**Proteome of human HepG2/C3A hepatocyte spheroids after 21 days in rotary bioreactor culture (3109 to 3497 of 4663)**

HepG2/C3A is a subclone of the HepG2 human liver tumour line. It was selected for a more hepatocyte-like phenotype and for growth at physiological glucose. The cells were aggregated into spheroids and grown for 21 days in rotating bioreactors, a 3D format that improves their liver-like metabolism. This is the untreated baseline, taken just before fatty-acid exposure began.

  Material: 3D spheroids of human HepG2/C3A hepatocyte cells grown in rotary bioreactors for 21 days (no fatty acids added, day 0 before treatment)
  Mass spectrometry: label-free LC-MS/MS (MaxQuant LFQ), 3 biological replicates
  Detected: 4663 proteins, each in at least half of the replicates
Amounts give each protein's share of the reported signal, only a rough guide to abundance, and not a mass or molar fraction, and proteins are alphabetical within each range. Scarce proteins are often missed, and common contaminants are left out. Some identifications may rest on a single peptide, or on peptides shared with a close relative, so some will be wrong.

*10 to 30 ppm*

| gene | accession | description |
| --- | --- | --- |
| AAK1 | Q2M2I8 | AP2-associated protein kinase 1 |
| ABCB10 | Q9NRK6 | ATP-binding cassette sub-family B member 10, mitochondrial |
| ABCB7 | O75027 | Iron-sulfur clusters transporter ABCB7, mitochondrial |
| ABCD1 | P33897 | ATP-binding cassette sub-family D member 1 |
| ABHD11 | Q8NFV4 | sn-1-specific diacylglycerol lipase ABHD11 |
| ADGRG6 | Q86SQ4 | Adhesion G-protein coupled receptor G6 |
| AGPAT5 | Q9NUQ2 | 1-acyl-sn-glycerol-3-phosphate acyltransferase epsilon |
| AKAP12 | Q02952 | A-kinase anchor protein 12 |
| ALKBH5 | Q6P6C2 | RNA demethylase ALKBH5 |
| ANAPC1 | Q9H1A4 | Anaphase-promoting complex subunit 1 |
| ANKRD17 | O75179 | Ankyrin repeat domain-containing protein 17 |
| ANKS1A | Q92625 | Ankyrin repeat and SAM domain-containing protein 1A |
| ANXA3 | P12429 | Annexin A3 |
| AOX1 | Q06278 | Aldehyde oxidase |
| AP1AR | Q63HQ0 | AP-1 complex-associated regulatory protein |
| APOA5 | Q6Q788 | Apolipoprotein A-V |
| APOL2 | Q9BQE5 | Apolipoprotein L2 |
| ARFIP2 | P53365 | Arfaptin-2 |
| ARHGAP35 | Q9NRY4 | Rho GTPase-activating protein 35 |
| ARHGEF16 | Q5VV41 | Rho guanine nucleotide exchange factor 16 |
| ARHGEF2 | Q92974 | Rho guanine nucleotide exchange factor 2 |
| ARMC1 | Q9NVT9 | Armadillo repeat-containing protein 1 |
| ARMCX3 | Q9UH62 | Armadillo repeat-containing X-linked protein 3 |
| ARRB1 | P49407 | Beta-arrestin-1 |
| AS3MT | Q9HBK9 | Arsenite methyltransferase |
| ASB9 | Q96DX5 | Ankyrin repeat and SOCS box protein 9 |
| ASCC1 | Q8N9N2 | Activating signal cointegrator 1 complex subunit 1 |
| ASMTL | O95671 | Probable bifunctional dTTP/UTP pyrophosphatase/methyltransferase protein |
| ASPM | Q8IZT6 | Abnormal spindle-like microcephaly-associated protein |
| ATG5 | Q9H1Y0 | Autophagy protein 5 |
| ATP6AP2 | O75787 | Renin receptor |
| B3GAT3 | O94766 | Galactosylgalactosylxylosylprotein 3-beta-glucuronosyltransferase 3 |
| BABAM1 | Q9NWV8 | BRISC and BRCA1-A complex member 1 |
| BABAM2 | Q9NXR7 | BRISC and BRCA1-A complex member 2 |
| BAG4 | O95429 | BAG family molecular chaperone regulator 4 |
| BAIAP2 | Q9UQB8 | BAR/IMD domain-containing adapter protein 2 |
| BAZ1A | Q9NRL2 | Bromodomain adjacent to zinc finger domain protein 1A |
| BCAR1 | P56945 | Breast cancer anti-estrogen resistance protein 1 |
| BCAT1 | P54687 | Branched-chain-amino-acid aminotransferase, cytosolic |
| BET1 | O15155 | BET1 homolog |
| BPTF | Q12830 | Nucleosome-remodeling factor subunit BPTF |
| BROX | Q5VW32 | BRO1 domain-containing protein BROX |
| BUD23 | O43709 | 18S rRNA (guanine-N(7))-methyltransferase |
| C11orf68 | Q9H3H3 | UPF0696 protein C11orf68 |
| C8orf82 | Q6P1X6 | UPF0598 protein C8orf82 |
| CADM1 | Q9BY67 | Cell adhesion molecule 1 |
| CARS2 | Q9HA77 | Probable cysteine--tRNA ligase, mitochondrial |
| CASP6 | P55212 | Caspase-6 |
| CAVIN2 | O95810 | Caveolae-associated protein 2 |
| CBR4 | Q8N4T8 | 3-oxoacyl-[acyl-carrier-protein] reductase |
| CCDC86 | Q9H6F5 | Coiled-coil domain-containing protein 86 |
| CCNH | P51946 | Cyclin-H |
| CCNY | Q8ND76 | Cyclin-Y |
| CD151 | P48509 | CD151 antigen |
| CD63 | P08962 | CD63 antigen |
| CDC123 | O75794 | Translation initiation factor eIF2 assembly protein |
| CDC23 | Q9UJX2 | Cell division cycle protein 23 homolog |
| CDC40 | O60508 | Pre-mRNA-processing factor 17 |
| CDH1 | P12830 | Cadherin-1 |
| CDIPT | O14735 | CDP-diacylglycerol--inositol 3-phosphatidyltransferase |
| CDK12 | Q9NYV4 | Cyclin-dependent kinase 12 |
| CDK5RAP1 | Q96SZ6 | Mitochondrial tRNA methylthiotransferase CDK5RAP1 |
| CDKN2AIP | Q9NXV6 | CDKN2A-interacting protein |
| CEMIP | Q8WUJ3 | Cell migration-inducing and hyaluronan-binding protein |
| CENPB | P07199 | Major centromere autoantigen B |
| CHD1 | O14646 | Chromodomain-helicase-DNA-binding protein 1 |
| CHID1 | Q9BWS9 | Chitinase domain-containing protein 1 |
| CKS2 | P33552 | Cyclin-dependent kinases regulatory subunit 2 |
| CLYBL | Q8N0X4 | Citramalyl-CoA lyase, mitochondrial |
| CMAS | Q8NFW8 | N-acylneuraminate cytidylyltransferase |
| CNOT10 | Q9H9A5 | CCR4-NOT transcription complex subunit 10 |
| CNOT11 | Q9UKZ1 | CCR4-NOT transcription complex subunit 11 |
| CNOT3 | O75175 | CCR4-NOT transcription complex subunit 3 |
| COA7 | Q96BR5 | Cytochrome c oxidase assembly factor 7 |
| COG5 | Q9UP83 | Conserved oligomeric Golgi complex subunit 5 |
| COMMD2 | Q86X83 | COMM domain-containing protein 2 |
| COPS7A | Q9UBW8 | COP9 signalosome complex subunit 7a |
| CORO1A | P31146 | Coronin-1A |
| CPSF4 | O95639 | Cleavage and polyadenylation specificity factor subunit 4 |
| CRTAP | O75718 | Cartilage-associated protein |
| CRYBG1 | Q9Y4K1 | Beta/gamma crystallin domain-containing protein 1 |
| CTDP1 | Q9Y5B0 | RNA polymerase II subunit A C-terminal domain phosphatase |
| CWC22 | Q9HCG8 | Pre-mRNA-splicing factor CWC22 homolog |
| DAPK3 | O43293 | Death-associated protein kinase 3 |
| DCK | P27707 | Deoxycytidine kinase |
| DDB2 | Q92466 | DNA damage-binding protein 2 |
| DDX24 | Q9GZR7 | ATP-dependent RNA helicase DDX24 |
| DDX51 | Q8N8A6 | ATP-dependent RNA helicase DDX51 |
| DENND10 | Q8TCE6 | DENN domain-containing protein 10 |
| DERL1 | Q9BUN8 | Derlin-1 |
| DHRS3 | O75911 | Short-chain dehydrogenase/reductase 3 |
| DHRS7 | Q9Y394 | Dehydrogenase/reductase SDR family member 7 |
| DHRS7B | Q6IAN0 | Dehydrogenase/reductase SDR family member 7B |
| DHX36 | Q9H2U1 | ATP-dependent DNA/RNA helicase DHX36 |
| DIDO1 | Q9BTC0 | Death-inducer obliterator 1 |
| DLK1 | P80370 | Protein delta homolog 1 |
| DNAJB4 | Q9UDY4 | DnaJ homolog subfamily B member 4 |
| DNAJC12 | Q9UKB3 | DnaJ homolog subfamily C member 12 |
| DRAP1 | Q14919 | Dr1-associated corepressor |
| EIF4EBP2 | Q13542 | Eukaryotic translation initiation factor 4E-binding protein 2 |
| ELOVL5 | Q9NYP7 | Very long chain fatty acid elongase 5 |
| EP300 | Q09472 | Histone acetyltransferase p300 |
| EPB41L5 | Q9HCM4 | Band 4.1-like protein 5 |
| EPN1 | Q9Y6I3 | Epsin-1 |
| ERBIN | Q96RT1 | Erbin |
| EXOC4 | Q96A65 | Exocyst complex component 4 |
| EXOC5 | O00471 | Exocyst complex component 5 |
| EXOSC1 | Q9Y3B2 | Exosome complex component CSL4 |
| FAF1 | Q9UNN5 | FAS-associated factor 1 |
| FANCI | Q9NVI1 | Fanconi anemia group I protein |
| FECH | P22830 | Ferrochelatase, mitochondrial |
| FER | P16591 | Tyrosine-protein kinase Fer |
| FHOD1 | Q9Y613 | FH1/FH2 domain-containing protein 1 |
| FIS1 | Q9Y3D6 | Mitochondrial fission 1 protein |
| FKBP15 | Q5T1M5 | FK506-binding protein 15 |
| FKBP9 | O95302 | Peptidyl-prolyl cis-trans isomerase FKBP9 |
| FOCAD | Q5VW36 | Focadhesin |
| FOXK1 | P85037 | Forkhead box protein K1 |
| FOXRED1 | Q96CU9 | FAD-dependent oxidoreductase domain-containing protein 1 |
| FTH1 | P02794 | Ferritin heavy chain |
| FUCA2 | Q9BTY2 | Plasma alpha-L-fucosidase |
| GABARAPL2 | P60520 | Gamma-aminobutyric acid receptor-associated protein-like 2 |
| GAK | O14976 | Cyclin-G-associated kinase |
| GALNT1 | Q10472 | Polypeptide N-acetylgalactosaminyltransferase 1 |
| GATAD2B | Q8WXI9 | Transcriptional repressor p66-beta |
| GATC | O43716 | Glutamyl-tRNA(Gln) amidotransferase subunit C, mitochondrial |
| GCAT | O75600 | 2-amino-3-ketobutyrate coenzyme A ligase, mitochondrial |
| GDF15 | Q99988 | Growth/differentiation factor 15 |
| GHDC | Q8N2G8 | GH3 domain-containing protein |
| GNL2 | Q13823 | Nucleolar GTP-binding protein 2 |
| GOLM2 | Q6P4E1 | Protein GOLM2 |
| GOLT1B | Q9Y3E0 | Vesicle transport protein GOT1B |
| GTF2B | Q00403 | Transcription initiation factor IIB |
| GUK1 | Q16774 | Guanylate kinase |
| H2AC6 | Q93077 | Histone H2A type 1-C |
| HACD2 | Q6Y1H2 | Very-long-chain (3R)-3-hydroxyacyl-CoA dehydratase 2 |
| HAX1 | O00165 | HCLS1-associated protein X-1 |
| HDDC2 | Q7Z4H3 | 5'-deoxynucleotidase HDDC2 |
| HECTD3 | Q5T447 | E3 ubiquitin-protein ligase HECTD3 |
| HIGD2A | Q9BW72 | HIG1 domain family member 2A, mitochondrial |
| HSD17B8 | Q92506 | (3R)-3-hydroxyacyl-CoA dehydrogenase |
| HSDL1 | Q3SXM5 | Inactive hydroxysteroid dehydrogenase-like protein 1 |
| IPO8 | O15397 | Importin-8 |
| ISCA2 | Q86U28 | Iron-sulfur cluster assembly 2 homolog, mitochondrial |
| ITCH | Q96J02 | E3 ubiquitin-protein ligase Itchy homolog |
| ITM2B | Q9Y287 | Integral membrane protein 2B |
| ITPKA | P23677 | Inositol-trisphosphate 3-kinase A |
| JAGN1 | Q8N5M9 | Protein jagunal homolog 1 |
| KAT8 | Q9H7Z6 | Histone acetyltransferase KAT8 |
| KCMF1 | Q9P0J7 | E3 ubiquitin-protein ligase KCMF1 |
| KDM3A | Q9Y4C1 | Lysine-specific demethylase 3A |
| KIF20A | O95235 | Kinesin-like protein KIF20A |
| KIF22 | Q14807 | Kinesin-like protein KIF22 |
| KIN | O60870 | DNA/RNA-binding protein KIN17 |
| KLC2 | Q9H0B6 | Kinesin light chain 2 |
| KNOP1 | Q1ED39 | Lysine-rich nucleolar protein 1 |
| LAMTOR2 | Q9Y2Q5 | Ragulator complex protein LAMTOR2 |
| LAMTOR3 | Q9UHA4 | Ragulator complex protein LAMTOR3 |
| LCLAT1 | Q6UWP7 | Lysocardiolipin acyltransferase 1 |
| LDLR | P01130 | Low-density lipoprotein receptor |
| LGALS7 | P47929 | Galectin-7 |
| LGMN | Q99538 | Legumain |
| LMF2 | Q9BU23 | Lipase maturation factor 2 |
| LNPK | Q9C0E8 | Endoplasmic reticulum junction formation protein lunapark |
| LRRFIP2 | Q9Y608 | Leucine-rich repeat flightless-interacting protein 2 |
| LRWD1 | Q9UFC0 | Leucine-rich repeat and WD repeat-containing protein 1 |
| LTV1 | Q96GA3 | Protein LTV1 homolog |
| LYRM4 | Q9HD34 | LYR motif-containing protein 4 |
| LYRM7 | Q5U5X0 | Complex III assembly factor LYRM7 |
| MACROD1 | Q9BQ69 | ADP-ribose glycohydrolase MACROD1 |
| MAGI1 | Q96QZ7 | Membrane-associated guanylate kinase, WW and PDZ domain-containing protein 1 |
| MAN1B1 | Q9UKM7 | Endoplasmic reticulum mannosyl-oligosaccharide 1,2-alpha-mannosidase |
| MAZ | P56270 | Myc-associated zinc finger protein |
| MBD3 | O95983 | Methyl-CpG-binding domain protein 3 |
| MBOAT7 | Q96N66 | Membrane-bound acylglycerophosphatidylinositol O-acyltransferase MBOAT7 |
| MEAK7 | Q6P9B6 | MTOR-associated protein MEAK7 |
| MED22 | Q15528 | Mediator of RNA polymerase II transcription subunit 22 |
| MGAT2 | Q10469 | Alpha-1,6-mannosyl-glycoprotein 2-beta-N-acetylglucosaminyltransferase |
| MGMT | P16455 | Methylated-DNA--protein-cysteine methyltransferase |
| MGRN1 | O60291 | E3 ubiquitin-protein ligase MGRN1 |
| MGST3 | O14880 | Glutathione S-transferase 3, mitochondrial |
| MICOS13 | Q5XKP0 | MICOS complex subunit MIC13 |
| MLST8 | Q9BVC4 | Target of rapamycin complex subunit LST8 |
| MOB4 | Q9Y3A3 | MOB-like protein phocein |
| MOCS2 | O96007 | Molybdopterin synthase catalytic subunit |
| MRFAP1 | Q9Y605 | MORF4 family-associated protein 1 |
| MRM1 | Q6IN84 | rRNA methyltransferase 1, mitochondrial |
| MRPL20 | Q9BYC9 | Large ribosomal subunit protein bL20m |
| MRPL30 | Q8TCC3 | Large ribosomal subunit protein uL30m |
| MRPL32 | Q9BYC8 | Large ribosomal subunit protein bL32m |
| MRPL42 | Q9Y6G3 | Large ribosomal subunit protein mL42 |
| MRPL52 | Q86TS9 | Large ribosomal subunit protein mL52 |
| MRPS11 | P82912 | Small ribosomal subunit protein uS11m |
| MRPS18A | Q9NVS2 | Large ribosomal subunit protein mL66 |
| MRPS24 | Q96EL2 | Small ribosomal subunit protein uS3m |
| MRPS33 | Q9Y291 | Small ribosomal subunit protein mS33 |
| MRS2 | Q9HD23 | Magnesium transporter MRS2 homolog, mitochondrial |
| MTG2 | Q9H4K7 | Mitochondrial ribosome-associated GTPase 2 |
| MTSS2 | Q765P7 | Protein MTSS 2 |
| MYO5C | Q9NQX4 | Unconventional myosin-Vc |
| NAA20 | P61599 | N-alpha-acetyltransferase 20 |
| NAGLU | P54802 | Alpha-N-acetylglucosaminidase |
| NARS2 | Q96I59 | Asparaginyl-tRNA synthetase |
| NCBP3 | Q53F19 | Nuclear cap-binding protein subunit 3 |
| NCOR1 | O75376 | Nuclear receptor corepressor 1 |
| NCR3LG1 | Q68D85 | Natural cytotoxicity triggering receptor 3 ligand 1 |
| NDUFAF1 | Q9Y375 | Complex I intermediate-associated protein 30, mitochondrial |
| NEK9 | Q8TD19 | Serine/threonine-protein kinase Nek9 |
| NIPSNAP2 | O75323 | Protein NipSnap homolog 2 |
| NMT2 | O60551 | Glycylpeptide N-tetradecanoyltransferase 2 |
| NOA1 | Q8NC60 | Nitric oxide-associated protein 1 |
| NOL4L | Q96MY1 | Nucleolar protein 4-like |
| NRBP1 | Q9UHY1 | Nuclear receptor-binding protein |
| NSUN4 | Q96CB9 | 5-cytosine rRNA methyltransferase NSUN4 |
| NSUN5 | Q96P11 | 28S rRNA (cytosine-C(5))-methyltransferase |
| NT5DC3 | Q86UY8 | 5'-nucleotidase domain-containing protein 3 |
| NTPCR | Q9BSD7 | Cancer-related nucleoside-triphosphatase |
| NUDT3 | O95989 | Diphosphoinositol polyphosphate phosphohydrolase 1 |
| NXN | Q6DKJ4 | Nucleoredoxin |
| OGA | O60502 | Protein O-GlcNAcase |
| ORC3 | Q9UBD5 | Origin recognition complex subunit 3 |
| OSBPL11 | Q9BXB4 | Oxysterol-binding protein-related protein 11 |
| OSBPL9 | Q96SU4 | Oxysterol-binding protein-related protein 9 |
| OXR1 | Q8N573 | Oxidation resistance protein 1 |
| OXSM | Q9NWU1 | 3-oxoacyl-[acyl-carrier-protein] synthase, mitochondrial |
| P3H3 | Q8IVL6 | Prolyl 3-hydroxylase 3 |
| PALM3 | A6NDB9 | Paralemmin-3 |
| PARD6B | Q9BYG5 | Partitioning defective 6 homolog beta |
| PARS2 | Q7L3T8 | Probable proline--tRNA ligase, mitochondrial |
| PAXBP1 | Q9Y5B6 | PAX3- and PAX7-binding protein 1 |
| PDK1 | Q15118 | [Pyruvate dehydrogenase (acetyl-transferring)] kinase isozyme 1, mitochondrial |
| PDPR | Q8NCN5 | Pyruvate dehydrogenase phosphatase regulatory subunit, mitochondrial |
| PELO | Q9BRX2 | Protein pelota homolog |
| PEX11B | O96011 | Peroxisomal membrane protein 11B |
| PHIP | Q8WWQ0 | PH-interacting protein |
| PHKA2 | P46019 | Phosphorylase b kinase regulatory subunit alpha, liver isoform |
| PHKB | Q93100 | Phosphorylase b kinase regulatory subunit beta |
| PIGT | Q969N2 | GPI-anchor transamidase component PIGT |
| PIP4K2B | P78356 | Phosphatidylinositol 5-phosphate 4-kinase type-2 beta |
| PLD1 | Q13393 | Phospholipase D1 |
| PLS1 | Q14651 | Plastin-1 |
| PMVK | Q15126 | Phosphomevalonate kinase |
| PNKD | Q8N490 | Probable thioesterase PNKD |
| POLD2 | P49005 | DNA polymerase delta subunit 2 |
| POLE | Q07864 | DNA polymerase epsilon catalytic subunit A |
| POLR1B | Q9H9Y6 | DNA-directed RNA polymerase I subunit RPA2 |
| POLR1E | Q9GZS1 | DNA-directed RNA polymerase I subunit RPA49 |
| POLR2D | O15514 | DNA-directed RNA polymerase II subunit RPB4 |
| POLR2I | P36954 | DNA-directed RNA polymerase II subunit RPB9 |
| POLR3B | Q9NW08 | DNA-directed RNA polymerase III subunit RPC2 |
| POLR3H | Q9Y535 | DNA-directed RNA polymerase III subunit RPC8 |
| POLRMT | O00411 | DNA-directed RNA polymerase, mitochondrial |
| POMP | Q9Y244 | Proteasome maturation protein |
| POU2F1 | P14859 | POU domain, class 2, transcription factor 1 |
| PPAN | Q9NQ55 | Suppressor of SWI4 1 homolog |
| PPFIA1 | Q13136 | Liprin-alpha-1 |
| PPFIBP1 | Q86W92 | Liprin-beta-1 |
| PPIE | Q9UNP9 | Peptidyl-prolyl cis-trans isomerase E |
| PPP2R5E | Q16537 | Serine/threonine-protein phosphatase 2A 56 kDa regulatory subunit epsilon isoform |
| PRIM1 | P49642 | DNA primase small subunit |
| PRKCD | Q05655 | Protein kinase C delta type |
| PRMT3 | O60678 | Protein arginine N-methyltransferase 3 |
| PROM1 | O43490 | Prominin-1 |
| PSEN1 | P49768 | Presenilin-1 |
| PSMG3 | Q9BT73 | Proteasome assembly chaperone 3 |
| PTDSS1 | P48651 | Phosphatidylserine synthase 1 |
| PTP4A1 | Q93096 | Protein tyrosine phosphatase type IVA 1 |
| PTPRF | P10586 | Receptor-type tyrosine-protein phosphatase F |
| PUDP | Q08623 | Pseudouridine-5'-phosphatase |
| PUS10 | Q3MIT2 | tRNA pseudouridine synthase Pus10 |
| PVR | P15151 | Poliovirus receptor |
| PXN | P49023 | Paxillin |
| PYCR3 | Q53H96 | Pyrroline-5-carboxylate reductase 3 |
| QPCTL | Q9NXS2 | Glutaminyl-peptide cyclotransferase-like protein |
| QRICH1 | Q2TAL8 | Transcriptional regulator QRICH1 |
| R3HDM1 | Q15032 | R3H domain-containing protein 1 |
| RABGAP1L | B7ZAP0 | Rab GTPase-activating protein 1-like, isoform 10 |
| RABGGTA | Q92696 | Geranylgeranyl transferase type-2 subunit alpha |
| RALB | P11234 | Ras-related protein Ral-B |
| RAP2C | Q9Y3L5 | Ras-related protein Rap-2c |
| RBBP5 | Q15291 | Retinoblastoma-binding protein 5 |
| RBP2 | P50120 | Retinol-binding protein 2 |
| RCL1 | Q9Y2P8 | RNA 3'-terminal phosphate cyclase-like protein |
| RDH13 | Q8NBN7 | Retinol dehydrogenase 13 |
| REPS1 | Q96D71 | RalBP1-associated Eps domain-containing protein 1 |
| RHOG | P84095 | Rho-related GTP-binding protein RhoG |
| RMDN1 | Q96DB5 | Regulator of microtubule dynamics protein 1 |
| RNASEH2C | Q8TDP1 | Ribonuclease H2 subunit C |
| RNASET2 | O00584 | Ribonuclease T2 |
| RPP40 | O75818 | Ribonuclease P protein subunit p40 |
| RRP7A | Q9Y3A4 | Ribosomal RNA-processing protein 7 homolog A |
| RRP8 | O43159 | Ribosomal RNA-processing protein 8 |
| RSRC2 | Q7L4I2 | Arginine/serine-rich coiled-coil protein 2 |
| RTF2 | Q9BY42 | Replication termination factor 2 |
| RTKN | Q9BST9 | Rhotekin |
| RWDD1 | Q9H446 | RWD domain-containing protein 1 |
| SEMA4G | Q9NTN9 | Semaphorin-4G |
| SEPTIN6 | Q14141 | Septin-6 |
| SERPINA3 | P01011 | Alpha-1-antichymotrypsin |
| SESTD1 | Q86VW0 | SEC14 domain and spectrin repeat-containing protein 1 |
| SFXN4 | Q6P4A7 | Sideroflexin-4 |
| SLC26A6 | Q9BXS9 | Solute carrier family 26 member 6 |
| SLC2A2 | P11168 | Solute carrier family 2, facilitated glucose transporter member 2 |
| SLC35F6 | Q8N357 | Solute carrier family 35 member F6 |
| SLC38A10 | Q9HBR0 | Solute carrier family 38 member 10 |
| SLC39A4 | Q6P5W5 | Zinc transporter ZIP4 |
| SLC6A14 | Q9UN76 | Sodium- and chloride-dependent neutral and basic amino acid transporter B(0+) |
| SLTM | Q9NWH9 | SAFB-like transcription modulator |
| SLX9 | Q9NSI2 | Ribosome biogenesis protein SLX9 homolog |
| SMAP2 | Q8WU79 | Stromal membrane-associated protein 2 |
| SNAPIN | O95295 | SNARE-associated protein Snapin |
| SNF8 | Q96H20 | Vacuolar-sorting protein SNF8 |
| SNTB2 | Q13425 | Beta-2-syntrophin |
| SOX9 | P48436 | Transcription factor SOX-9 |
| SP1 | P08047 | Transcription factor Sp1 |
| SPNS1 | Q9H2V7 | Protein spinster homolog 1 |
| SPRYD7 | Q5W111 | SPRY domain-containing protein 7 |
| SSU72 | Q9NP77 | RNA polymerase II subunit A C-terminal domain phosphatase SSU72 |
| STAG1 | Q8WVM7 | Cohesin subunit SA-1 |
| STAG2 | Q8N3U4 | Cohesin subunit SA-2 |
| STK26 | Q9P289 | Serine/threonine-protein kinase 26 |
| STK32C | Q86UX6 | Serine/threonine-protein kinase 32C |
| STK4 | Q13043 | Serine/threonine-protein kinase 4 |
| STRN4 | Q9NRL3 | Striatin-4 |
| SULT1E1 | P49888 | Sulfotransferase 1E1 |
| SUPT4H1 | P63272 | Transcription elongation factor SPT4 |
| SURF1 | Q15526 | Surfeit locus protein 1 |
| SYNJ2BP | P57105 | Synaptojanin-2-binding protein |
| TAF10 | Q12962 | Transcription initiation factor TFIID subunit 10 |
| TATDN1 | Q6P1N9 | Deoxyribonuclease TATDN1 |
| TAX1BP3 | O14907 | Tax1-binding protein 3 |
| TBC1D15 | Q8TC07 | TBC1 domain family member 15 |
| TBC1D22A | Q8WUA7 | TBC1 domain family member 22A |
| TBCC | Q15814 | Tubulin-specific chaperone C |
| TBK1 | Q9UHD2 | Serine/threonine-protein kinase TBK1 |
| TELO2 | Q9Y4R8 | Telomere length regulation protein TEL2 homolog |
| TEX10 | Q9NXF1 | Testis-expressed protein 10 |
| TEX264 | Q9Y6I9 | Testis-expressed protein 264 |
| TIGAR | Q9NQ88 | Fructose-2,6-bisphosphatase TIGAR |
| TIMM17B | O60830 | Mitochondrial import inner membrane translocase subunit Tim17-B |
| TIMMDC1 | Q9NPL8 | Complex I assembly factor TIMMDC1, mitochondrial |
| TMBIM1 | Q969X1 | Protein lifeguard 3 |
| TMCC1 | O94876 | Transmembrane and coiled-coil domains protein 1 |
| TMEM126A | Q9H061 | Transmembrane protein 126A |
| TMEM14C | Q9P0S9 | Transmembrane protein 14C |
| TMEM245 | Q9H330 | Transmembrane protein 245 |
| TMEM63B | Q5T3F8 | Mechanosensitive cation channel TMEM63B |
| TMEM70 | Q9BUB7 | Transmembrane protein 70, mitochondrial |
| TMF1 | P82094 | TATA element modulatory factor |
| TMTC3 | Q6ZXV5 | Protein O-mannosyl-transferase TMTC3 |
| TMX3 | Q96JJ7 | Protein disulfide-isomerase TMX3 |
| TMX4 | Q9H1E5 | Thioredoxin-related transmembrane protein 4 |
| TNKS1BP1 | Q9C0C2 | 182 kDa tankyrase-1-binding protein |
| TPRG1L | Q5T0D9 | Tumor protein p63-regulated gene 1-like protein |
| TRAM2 | Q15035 | Translocating chain-associated membrane protein 2 |
| TRAPPC4 | Q9Y296 | Trafficking protein particle complex subunit 4 |
| TRIP4 | Q15650 | Activating signal cointegrator 1 |
| TRMT1L | Q7Z2T5 | tRNA (guanine(27)-N(2))-dimethyltransferase |
| TRNT1 | Q96Q11 | CCA tRNA nucleotidyltransferase 1, mitochondrial |
| TTC4 | O95801 | Tetratricopeptide repeat protein 4 |
| TTC9C | Q8N5M4 | Tetratricopeptide repeat protein 9C |
| TXNL4A | P83876 | Thioredoxin-like protein 4A |
| UAP1L1 | Q3KQV9 | UDP-N-acetylhexosamine pyrophosphorylase-like protein 1 |
| UBE2G1 | P62253 | Ubiquitin-conjugating enzyme E2 G1 |
| UBE2T | Q9NPD8 | Ubiquitin-conjugating enzyme E2 T |
| UBE4A | Q14139 | Ubiquitin conjugation factor E4 A |
| UBL5 | Q9BZL1 | Ubiquitin-like protein 5 |
| UBLCP1 | Q8WVY7 | Ubiquitin-like domain-containing CTD phosphatase 1 |
| UBQLN2 | Q9UHD9 | Ubiquilin-2 |
| UCK2 | Q9BZX2 | Uridine-cytidine kinase 2 |
| UFC1 | Q9Y3C8 | Ubiquitin-fold modifier-conjugating enzyme 1 |
| UNC119B | A6NIH7 | Protein unc-119 homolog B |
| UNC13D | Q70J99 | Protein unc-13 homolog D |
| URM1 | Q9BTM9 | Ubiquitin-related modifier 1 |
| USP48 | Q86UV5 | Ubiquitin carboxyl-terminal hydrolase 48 |
| UTP11 | Q9Y3A2 | Probable U3 small nucleolar RNA-associated protein 11 |
| VPS36 | Q86VN1 | Vacuolar protein-sorting-associated protein 36 |
| VTI1B | Q9UEU0 | Vesicle transport through interaction with t-SNAREs homolog 1B |
| WAC | Q9BTA9 | WW domain-containing adapter protein with coiled-coil |
| WASF2 | Q9Y6W5 | Actin-binding protein WASF2 |
| WDR26 | Q9H7D7 | WD repeat-containing protein 26 |
| WDR6 | Q9NNW5 | tRNA (34-2'-O)-methyltransferase regulator WDR6 |
| WDR70 | Q9NW82 | WD repeat-containing protein 70 |
| WNK1 | Q9H4A3 | Serine/threonine-protein kinase WNK1 |
| ZC3H11A | O75152 | Zinc finger CCCH domain-containing protein 11A |
| ZMYM3 | Q14202 | Zinc finger MYM-type protein 3 |
| ZNF512 | Q96ME7 | Zinc finger protein 512 |
| ZNG1A | Q9BRT8 | Zinc-regulated GTPase metalloprotein activator 1A |
| ZWILCH | Q9H900 | Protein zwilch homolog |